Cryba4 – Beta-crystallin A4 in Mus musculus [Q9JJV0]

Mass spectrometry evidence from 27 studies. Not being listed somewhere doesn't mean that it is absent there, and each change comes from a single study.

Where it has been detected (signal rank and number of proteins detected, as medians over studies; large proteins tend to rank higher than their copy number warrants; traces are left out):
lens  no. 11 of 3100 (2 studies, 10 to 12)
lens fiber cells  no. 18 of 2300 (1 study)
cornea (Mus musculus with Homo sapiens)  no. 300 of 830 (1 study)
microglia  no. 1200 of 6100 (8 studies, middle half 690 to 2000)
retina  no. 1000 of 3100 (9 studies, middle half 840 to 1400)
cortical GFP-negative cells  no. 1400 of 3900 (2 studies, 830 to 1900)
neural retina  no. 3000 of 5300 (1 study)
cultured microglia  no. 4100 of 7000 (1 study)
forebrain  no. 4900 of 7600 (1 study)

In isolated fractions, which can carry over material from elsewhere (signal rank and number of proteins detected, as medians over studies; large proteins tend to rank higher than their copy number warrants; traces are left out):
lens, membranes  no. 14 of 330 (1 study)
lens, cytoskeleton  no. 18 of 200 (1 study)
brain microvessels, microvascular fragments  no. 2200 of 9100 (1 study)

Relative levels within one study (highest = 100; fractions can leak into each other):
microglia 100, cultured microglia 3

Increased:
postnatal day 1 vs embryonic day 15.5, wild type [whole lenses of postnatal day 1 C57BL/6J mice vs whole lenses of embryonic day 15.5 C57BL/6J mice]: 2.8-fold (n=3)
postnatal day 30 vs postnatal day 1, wild type [whole lenses of postnatal day 30 C57BL/6J mice vs whole lenses of postnatal day 1 C57BL/6J mice]: 2.6-fold (n=3)

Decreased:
K6W-Ub transgenic vs wild type, at postnatal day 1 [whole lenses of postnatal day 1 C57BL/6J mice]: 2.1-fold (n=3)
APP NL-G-F knock-in vs wild type, 12 months old [CD11b-positive microglia isolated from cerebrum of mice]: 2.7-fold (n=3)

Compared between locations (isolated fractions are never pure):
GFP-positive interneurons vs GFP-negative cells, both sham [Mus musculus]: quantified only in GFP- sham (n=6)